**Escherichia coli menA (1,4-dihydroxy-2-naphthoate octaprenyltransferase) [P32166]**

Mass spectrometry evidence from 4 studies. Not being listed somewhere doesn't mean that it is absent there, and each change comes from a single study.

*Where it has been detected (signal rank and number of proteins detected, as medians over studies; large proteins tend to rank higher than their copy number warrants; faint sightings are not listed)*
* cultured cells (Escherichia coli with Escherichia virus T7)  rank 1900 of 2700 (1 study)

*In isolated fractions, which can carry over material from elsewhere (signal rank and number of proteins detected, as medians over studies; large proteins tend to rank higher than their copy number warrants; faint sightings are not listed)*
* cultured cells, protein aggregates  rank 580 of 2400 (1 study)

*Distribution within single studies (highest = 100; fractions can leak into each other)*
* fractions of cultured cells: membrane vesicles, gradient fraction 4 100, membrane vesicles, gradient fraction 3 88, membrane vesicles, gradient fraction 5 82, membrane vesicles, gradient fraction 2 73, down to membrane vesicles, gradient fraction 8 38

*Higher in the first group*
* Escherichia coli K-12 MG1655 cultures | 5x rnpA49 amplification vs rnpA49 parent, both at 30 C | 1.6x (n=2)